At4g15610, CASP-like protein 1D1, Arabidopsis thaliana

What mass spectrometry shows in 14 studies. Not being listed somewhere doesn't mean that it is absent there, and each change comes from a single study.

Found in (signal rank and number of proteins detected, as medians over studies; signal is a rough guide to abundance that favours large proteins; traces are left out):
• shoot [no. 180 of 6100 (2 studies, 150 to 210)]
• root [no. 350 of 4800 (5 studies, 110 to 1500)]
• seedling [no. 1500 of 5400 (5 studies, 580 to 1900)]
• whole plant [no. 2000 of 4800 (2 studies, 520 to 3400)]

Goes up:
• leaves of 28-day-old Arabidopsis thaliana plants; pNHP1 line vs wild type: quantified only in pNHP1 (n=3)
• leaves of 28-day-old Arabidopsis thaliana plants; pNHP2 line vs wild type: quantified only in pNHP2 (n=3)
• Arabidopsis thaliana Col-0 plants; carbon starvation vs control with carbon: 6x (n=4)
• Arabidopsis thaliana Col-0 plants; nitrogen starvation vs control with nitrogen: 2.5x (n=4)
• Arabidopsis thaliana plants; carbon starvation vs control with carbon, in atg5 knockout: 6.6x (n=4)
• Arabidopsis thaliana plants; nitrogen starvation vs control with nitrogen, in atg5 knockout: 3.7x (n=4); this study has 4 more such comparisons

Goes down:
• roots of 11-day-old Arabidopsis thaliana seedlings; 10 mM KNO3 vs 1 mM KNO3, in anac mutant: 1.6x (n=3)

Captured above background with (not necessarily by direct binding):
• miniTurbo proximity-labelling pull-downs from Arabidopsis thaliana seedlings; NRL5-miniTurbo pull-down vs promoter-only YFP-miniTurbo, both on control plates: 4.5x (n=6)
• miniTurbo proximity-labelling pull-downs from Arabidopsis thaliana seedlings; NRL5-miniTurbo pull-down vs promoter-only YFP-miniTurbo, both under low water potential: 3.1x (n=4)
• miniTurbo proximity-labelling pull-downs from Arabidopsis thaliana seedlings; NRL5 P335L-miniTurbo pull-down vs promoter-only YFP-miniTurbo, both on control plates: 3x (n=6)